Title: Proteins in mouse liver crude membranes from low-fat-diet mice prepared by SP3 (rows 1–192 of 3468)

Livers from male C57BL/6J mice fed a low-fat control diet (10% of calories from fat) were homogenized. Nuclei, unbroken cells and heavy mitochondria were removed at low speed, and a crude membrane pellet was collected by ultracentrifugation. The membranes were solubilized in SDS and processed with SP3, in which proteins are precipitated onto carboxylate-coated magnetic beads, washed and digested with trypsin. SP3 is a general solid-phase cleanup method and does not select for membrane proteins.

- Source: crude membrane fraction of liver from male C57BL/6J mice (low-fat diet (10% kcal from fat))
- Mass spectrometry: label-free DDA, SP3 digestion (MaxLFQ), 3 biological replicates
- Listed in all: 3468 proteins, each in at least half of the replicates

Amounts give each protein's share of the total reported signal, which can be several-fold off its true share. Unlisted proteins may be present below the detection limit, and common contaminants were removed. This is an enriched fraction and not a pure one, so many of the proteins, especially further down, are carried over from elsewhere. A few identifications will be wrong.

Rank	Gene	Protein name	Share (%)	Known location
1	Fabp1	Fatty acid-binding protein, liver	2.6	cytoplasm
2	Hba	Hemoglobin subunit alpha	2.5	
3	Gsta3	Glutathione S-transferase A3	1.7	cytoplasm
4	Cps1	Carbamoyl-phosphate synthase [ammonia], mitochondrial	1.7	mitochondrion and nucleus
5	Hbb-b1	Hemoglobin subunit beta-1	1.7	
6	Actb	Actin, cytoplasmic 1	1.3	cytoplasm and cytoskeleton
7	Aldob	Fructose-bisphosphate aldolase B	1.2	cytoplasm and cytosol
8	Bhmt	Betaine--homocysteine S-methyltransferase 1	1.2	cytoplasm and cytosol
9	Gstm1	Glutathione S-transferase Mu 1	1.2	cytoplasm
10	Adh1	Alcohol dehydrogenase 1	0.98	cytoplasm
11	Aldh1a1	Aldehyde dehydrogenase 1A1	0.92	cytoplasm and cytosol
12	H2bc9	Histone H2B type 1-H	0.92	nucleus and chromosome
13	Atp5f1a	ATP synthase F(1) complex subunit alpha, mitochondrial	0.87	mitochondrion and cell membrane
14	Hmgcs2	Hydroxymethylglutaryl-CoA synthase, mitochondrial	0.87	mitochondrion
15	Atp5f1b	ATP synthase F(1) complex catalytic subunit beta, mitochondrial	0.84	mitochondrion
16	Gapdh	Glyceraldehyde-3-phosphate dehydrogenase	0.83	cytoplasm and cytosol
17	Eef1a1	Elongation factor 1-alpha 1	0.83	cytoplasm and nucleus
18	Gstp1	Glutathione S-transferase P 1	0.83	cytoplasm and mitochondrion
19	Ass1	Argininosuccinate synthase	0.79	cytoplasm and cytosol
20	H4c1	Histone H4	0.77	nucleus and chromosome
21	H2az1	Histone H2A.Z	0.75	nucleus and chromosome
22	H2ac20	Histone H2A type 2-C	0.74	nucleus and chromosome
23	H3-5	Histone H3.3C	0.72	nucleus and chromosome
24	Ca3	Carbonic anhydrase 3	0.72	cytoplasm
25	Sod1	Superoxide dismutase [Cu-Zn]	0.72	cytoplasm and nucleus
26	Glud1	Glutamate dehydrogenase 1, mitochondrial	0.72	mitochondrion and endoplasmic reticulum
27	Acaa2	3-ketoacyl-CoA thiolase, mitochondrial	0.68	mitochondrion
28	Aldh2	Aldehyde dehydrogenase, mitochondrial	0.62	mitochondrion
29	Alb	Albumin	0.61	secreted
30	Slc25a5	ADP/ATP translocase 2	0.6	mitochondrion and membrane
31	Fbp1	Fructose-1,6-bisphosphatase 1	0.58	
32	Arg1	Arginase-1	0.55	cytoplasm and cytoplasmic granule
33	Glul	Glutamine synthetase	0.54	cytoplasm and cytosol
34	Prdx1	Peroxiredoxin-1	0.48	cytoplasm
35	Mgst1	Microsomal glutathione S-transferase 1	0.47	endoplasmic reticulum and mitochondrion
36	Cyb5a	Cytochrome b5	0.46	endoplasmic reticulum and microsome membrane
37	Sord	Sorbitol dehydrogenase	0.46	mitochondrion and cell projection
38	Ahcy	Adenosylhomocysteinase	0.46	cytoplasm and melanosome
39	Dbi	Acyl-CoA-binding protein	0.45	endoplasmic reticulum and Golgi
40	Eno1	Alpha-enolase	0.45	cytoplasm and cell membrane
41	Acaa1b	3-ketoacyl-CoA thiolase B, peroxisomal	0.45	peroxisome
42	Uox	Uricase	0.44	peroxisome and mitochondrion
43	Acta2	Actin, aortic smooth muscle	0.42	cytoplasm and cytoskeleton
44	Cat	Catalase	0.41	peroxisome
45	Ldha	L-lactate dehydrogenase A chain	0.39	cytoplasm
46	Mat1a	S-adenosylmethionine synthase isoform type-1	0.37	
47	Scp2	Sterol carrier protein 2	0.36	cytoplasm and peroxisome
48	Akr1c6	Estradiol 17 beta-dehydrogenase 5	0.35	
49	Ugt2b17	UDP-glucuronosyltransferase 2B17	0.34	endoplasmic reticulum
50	Rgn	Regucalcin	0.33	cytoplasm
51	Got2	Aspartate aminotransferase, mitochondrial	0.32	mitochondrion and cell membrane
52	Rida	2-iminobutanoate/2-iminopropanoate deaminase	0.31	cytoplasm and nucleus
53	Mdh2	Malate dehydrogenase, mitochondrial	0.31	mitochondrion
54	Otc	Ornithine transcarbamylase, mitochondrial	0.31	mitochondrion
55	Ddt	D-dopachrome decarboxylase	0.29	cytoplasm
56	Ehhadh	Peroxisomal bifunctional enzyme	0.29	peroxisome
57	Pc	Pyruvate carboxylase, mitochondrial	0.28	mitochondrion
58	Acox1	Peroxisomal acyl-coenzyme A oxidase 1	0.28	peroxisome
59	Ppia	Peptidyl-prolyl cis-trans isomerase A	0.27	cytoplasm and secreted
60	Mdh1	Malate dehydrogenase, cytoplasmic	0.26	cytoplasm and cytosol
61	Aldh1l1	Cytosolic 10-formyltetrahydrofolate dehydrogenase	0.26	cytoplasm and cytosol
62	Rdh7	Retinol dehydrogenase 7	0.26	microsome and endoplasmic reticulum
63	Hspd1	60 kDa heat shock protein, mitochondrial	0.25	mitochondrion
64	Acsl1	Long-chain-fatty-acid--CoA ligase 1	0.25	mitochondrion and peroxisome
65	Acat1	Acetyl-CoA acetyltransferase, mitochondrial	0.25	mitochondrion
66	Etfb	Electron transfer flavoprotein subunit beta	0.24	mitochondrion
67	Etfa	Electron transfer flavoprotein subunit alpha, mitochondrial	0.24	mitochondrion
68	Hadha	Trifunctional enzyme subunit alpha, mitochondrial	0.23	mitochondrion
69	Hspa8	Heat shock cognate 71 kDa protein	0.23	cytoplasm and melanosome
70	P4hb	Protein disulfide-isomerase	0.23	endoplasmic reticulum and melanosome
71	Ces1d	Carboxylesterase 1D	0.23	endoplasmic reticulum and cytoplasm
72	Hspa5	Endoplasmic reticulum chaperone BiP	0.22	endoplasmic reticulum and melanosome
73	Cyp2e1	Cytochrome P450 2E1	0.22	endoplasmic reticulum and microsome membrane
74	Fasn	Fatty acid synthase	0.21	cytoplasm and melanosome
75	Cox4i1	Cytochrome c oxidase subunit 4 isoform 1, mitochondrial	0.21	mitochondrion
76	Tkfc	Triokinase/FMN cyclase	0.21	
77	Gstz1	Maleylacetoacetate isomerase	0.21	cytoplasm
78	Ephx2	Bifunctional epoxide hydrolase 2	0.2	cytoplasm and peroxisome
79	Pgk1	Phosphoglycerate kinase 1	0.2	cytoplasm and cytosol
80	Mtco2	Cytochrome c oxidase subunit 2	0.2	mitochondrion
81	Gnmt	Glycine N-methyltransferase	0.2	cytoplasm
82	Gpx1	Glutathione peroxidase 1	0.2	cytoplasm and mitochondrion
83	Adk	Adenosine kinase	0.19	nucleus and cytoplasm
84	Krt18	Keratin, type I cytoskeletal 18	0.19	nucleus and cytoplasm
85	Atp5po	ATP synthase peripheral stalk subunit OSCP, mitochondrial	0.19	mitochondrion
86	Fmo5	Flavin-containing monooxygenase 5	0.19	microsome membrane and endoplasmic reticulum
87	Ugt1a1	UDP-glucuronosyltransferase 1A1	0.19	endoplasmic reticulum
88	Cyp2d26	Cytochrome P450 2D26	0.19	endoplasmic reticulum and microsome membrane
89	Prdx6	Peroxiredoxin-6	0.19	cytoplasm and lysosome
90	Krt8	Keratin, type II cytoskeletal 8	0.19	cytoplasm and nucleus
91	Hadh	Hydroxyacyl-coenzyme A dehydrogenase, mitochondrial	0.18	mitochondrion and nucleus
92	Hpd	4-hydroxyphenylpyruvate dioxygenase	0.18	cytoplasm and endoplasmic reticulum
93	Atp5mf	ATP synthase F(0) complex subunit f, mitochondrial	0.18	mitochondrion
94	Cox5b	Cytochrome c oxidase subunit 5B, mitochondrial	0.18	mitochondrion
95	Hadhb	Trifunctional enzyme subunit beta, mitochondrial	0.18	mitochondrion and endoplasmic reticulum
96	Uqcrc2	Cytochrome b-c1 complex subunit 2, mitochondrial	0.17	mitochondrion
97	Idh1	Isocitrate dehydrogenase [NADP] cytoplasmic	0.17	cytoplasm and cytosol
98	Eci1	Enoyl-CoA delta isomerase 1, mitochondrial	0.17	mitochondrion
99	Haao	3-hydroxyanthranilate 3,4-dioxygenase	0.17	cytoplasm and cytosol
100	Tpi1	Triosephosphate isomerase	0.17	cytoplasm
101	Asl	Argininosuccinate lyase	0.17	
102	Cyb5r3	NADH-cytochrome b5 reductase 3	0.16	endoplasmic reticulum and mitochondrion
103	Akr1a1	Aldo-keto reductase family 1 member A1	0.16	cytoplasm and cytosol
104	Sardh	Sarcosine dehydrogenase, mitochondrial	0.16	mitochondrion
105	Fah	Fumarylacetoacetase	0.16	
106	Ephx1	Epoxide hydrolase 1	0.16	microsome membrane and endoplasmic reticulum
107	Tst	Thiosulfate sulfurtransferase	0.16	mitochondrion
108	Bdh1	D-beta-hydroxybutyrate dehydrogenase, mitochondrial	0.16	mitochondrion
109	H1-2	Histone H1.2	0.15	nucleus and chromosome
110	Rps20	Small ribosomal subunit protein uS10	0.15	cytoplasm
111	Atp5f1d	ATP synthase F(1) complex subunit delta, mitochondrial	0.15	mitochondrion
112	H1-4	Histone H1.4	0.15	nucleus and chromosome
113	Slc25a3	Solute carrier family 25 member 3	0.15	mitochondrion
114	Atp5f1c	ATP synthase F(1) complex subunit gamma, mitochondrial	0.15	mitochondrion
115	Hsp90ab1	Heat shock protein HSP 90-beta	0.15	cytoplasm and melanosome
116	Nme2	Nucleoside diphosphate kinase B	0.15	cytoplasm and cell projection
117	Ces3a	Carboxylesterase 3A	0.15	endoplasmic reticulum
118	Atp5mg	ATP synthase F(0) complex subunit g, mitochondrial	0.14	mitochondrion
119	Hgd	Homogentisate 1,2-dioxygenase	0.14	
120	Tuba4a	Tubulin alpha-4A chain	0.14	cytoplasm and cytoskeleton
121	Decr1	2,4-dienoyl-CoA reductase [(3E)-enoyl-CoA-producing], mitochondrial	0.14	mitochondrion
122	Tkt	Transketolase	0.14	
123	Pygl	Glycogen phosphorylase, liver form	0.14	cytoplasm and cytosol
124	Atp5me	ATP synthase F(0) complex subunit e, mitochondrial	0.14	mitochondrion
125	Inmt	Indolethylamine N-methyltransferase	0.13	cytoplasm
126	Phb1	Prohibitin 1	0.13	mitochondrion and nucleus
127	Dnase1	Deoxyribonuclease-1	0.13	secreted and zymogen granule
128	Aldh7a1	Alpha-aminoadipic semialdehyde dehydrogenase	0.13	cytoplasm and cytosol
129	Aldh3a2	Aldehyde dehydrogenase family 3 member A2	0.13	membrane and microsome membrane
130	Apoa1	Apolipoprotein A-I	0.13	secreted
131	Cox6c	Cytochrome c oxidase subunit 6C	0.13	mitochondrion
132	Rps25	Small ribosomal subunit protein eS25	0.12	cytoplasm
133	Vdac1	Non-selective voltage-gated ion channel VDAC1	0.12	mitochondrion and cell membrane
134	Uroc1	Urocanate hydratase	0.12	
135	Aco2	Aconitate hydratase, mitochondrial	0.12	mitochondrion
136	Adh5	Alcohol dehydrogenase class-3	0.12	cytoplasm
137	Pklr	Pyruvate kinase PKLR	0.12	
138	Gulo	L-gulonolactone oxidase	0.12	microsome membrane and endoplasmic reticulum
139	Atp5pb	ATP synthase peripheral stalk subunit b, mitochondrial	0.12	mitochondrion
140	Pgrmc1	Membrane-associated progesterone receptor component 1	0.12	microsome membrane and endoplasmic reticulum
141	Atp5pd	ATP synthase peripheral stalk subunit d, mitochondrial	0.12	mitochondrion
142	Nipsnap1	Protein NipSnap homolog 1	0.12	mitochondrion
143	Cyp4a14	Cytochrome P450 4A14	0.12	endoplasmic reticulum and microsome membrane
144	Ugp2	UTP--glucose-1-phosphate uridylyltransferase	0.12	cytoplasm
145	Pdia3	Protein disulfide-isomerase A3	0.12	endoplasmic reticulum and melanosome
146	Cyp2d9	Cytochrome P450 2D9	0.12	endoplasmic reticulum and microsome membrane
147	Sdha	Succinate dehydrogenase [ubiquinone] flavoprotein subunit, mitochondrial	0.12	mitochondrion
148	Uqcrc1	Cytochrome b-c1 complex subunit 1, mitochondrial	0.12	mitochondrion
149	Aldh8a1	2-aminomuconic semialdehyde dehydrogenase	0.12	cytoplasm
150	Hsd11b1	11-beta-hydroxysteroid dehydrogenase 1	0.11	endoplasmic reticulum
151	Tuba1c	Tubulin alpha-1C chain	0.11	cytoplasm and cytoskeleton
152	Prdx5	Peroxiredoxin-5, mitochondrial	0.11	mitochondrion and cytoplasm
153	Slc25a13	Electrogenic aspartate/glutamate antiporter SLC25A13, mitochondrial	0.11	mitochondrion
154	Anxa5	Annexin A5	0.11	
155	Hsd17b4	Peroxisomal multifunctional enzyme type 2	0.11	peroxisome
156	Aldh4a1	Delta-1-pyrroline-5-carboxylate dehydrogenase, mitochondrial	0.11	mitochondrion
157	Ndufa4	Cytochrome c oxidase subunit NDUFA4	0.11	mitochondrion
158	Calr	Calreticulin	0.11	endoplasmic reticulum and cytoplasm
159	Aldh6a1	Methylmalonate-semialdehyde/malonate-semialdehyde dehydrogenase [acylating], mitochondrial	0.11	mitochondrion
160	Ces1f	Carboxylesterase 1F	0.11	lipid droplet and cytoplasm
161	Cox5a	Cytochrome c oxidase subunit 5A, mitochondrial	0.11	mitochondrion
162	Acadm	Medium-chain specific acyl-CoA dehydrogenase, mitochondrial	0.11	mitochondrion
163	Tmt1b	Thiol S-methyltransferase TMT1B	0.11	endoplasmic reticulum and lipid droplet
164	Tubb4b	Tubulin beta-4B chain	0.11	cytoplasm and cytoskeleton
165	Ak2	Adenylate kinase 2, mitochondrial	0.11	mitochondrion
166	Qdpr	Dihydropteridine reductase	0.11	
167	Rpl18	Large ribosomal subunit protein eL18	0.11	cytoplasm and cytosol
168	Acadl	Long-chain specific acyl-CoA dehydrogenase, mitochondrial	0.11	mitochondrion
169	Cyb5b	Cytochrome b5 type B	0.11	mitochondrion
170	Hspa9	Stress-70 protein, mitochondrial	0.1	mitochondrion and nucleus
171	Rpl7a	Large ribosomal subunit protein eL8	0.1	cytoplasm
172	Rpsa	Small ribosomal subunit protein uS2	0.1	cell membrane and cytoplasm
173	Cyc1	Cytochrome c1, heme protein, mitochondrial	0.1	mitochondrion
174	Cs	Citrate synthase, mitochondrial	0.1	mitochondrion
175	Dlst	Dihydrolipoyllysine-residue succinyltransferase component of 2-oxoglutarate dehydrogenase complex, mitochondrial	0.1	mitochondrion and nucleus
176	Phb2	Prohibitin-2	0.1	mitochondrion and cytoplasm
177	Ywhag	14-3-3 protein gamma	0.1	cytoplasm and cytosol
178	Rps8	Small ribosomal subunit protein eS8	0.1	cytoplasm and membrane
179	Slc27a2	Long-chain fatty acid transport protein 2	0.1	endoplasmic reticulum and peroxisome
180	Echs1	Enoyl-CoA hydratase, mitochondrial	0.1	mitochondrion
181	Abcd3	ATP-binding cassette sub-family D member 3	0.099	peroxisome
182	Prdx4	Peroxiredoxin-4	0.099	cytoplasm and endoplasmic reticulum
183	Acadvl	Very long-chain specific acyl-CoA dehydrogenase, mitochondrial	0.099	mitochondrion
184	Cyp2d10	Cytochrome P450 2D10	0.098	endoplasmic reticulum and microsome membrane
185	Cth	Cystathionine gamma-lyase	0.097	cytoplasm
186	Etfdh	Electron transfer flavoprotein-ubiquinone oxidoreductase, mitochondrial	0.097	mitochondrion
187	Khk	Ketohexokinase	0.097	
188	Rps27a	Ubiquitin-ribosomal protein eS31 fusion protein	0.096	cytoplasm and nucleus
189	Rps3	Small ribosomal subunit protein uS3	0.096	cytoplasm and nucleus
190	Mgmt	Methylated-DNA--protein-cysteine methyltransferase	0.096	nucleus
191	Pgam1	Phosphoglycerate mutase 1	0.096	
192	Rplp2	Large ribosomal subunit protein P2	0.095	

Abundant hepatocyte enzymes lead the list, including urea-cycle enzymes (Cps1, Ass1, Arg1), Fabp1, Bhmt and several glutathione S-transferases, together with histones and mitochondrial ATP synthase subunits. Much soluble cytosolic protein comes down with this kind of crude membrane pellet. The high hemoglobin reflects blood left in the tissue.